## Organic acids in Streptococcus mutans spxA1 deletion mutant grown in BHI

A Streptococcus mutans UA159 mutant lacking the oxidative stress regulator SpxA1 was grown in brain heart infusion broth to mid-exponential phase without hydrogen peroxide. Cells were collected by fast filtration, and a targeted LC-MS/MS panel measured organic acids from glycolysis and the partial TCA cycle.

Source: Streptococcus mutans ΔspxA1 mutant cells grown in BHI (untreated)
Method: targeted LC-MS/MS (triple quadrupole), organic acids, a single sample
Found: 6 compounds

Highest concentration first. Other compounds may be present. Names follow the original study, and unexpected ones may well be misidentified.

Lactic acid
Pyruvic acid
2-Oxoglutaric acid
Succinic acid
Citric acid
Fumaric acid

Lactic acid far exceeds every other acid measured, followed by pyruvic acid, as expected for a lactic acid bacterium. 2-Oxoglutaric acid ranks third. In S. mutans it is made through the oxidative branch of the TCA cycle and feeds glutamate synthesis.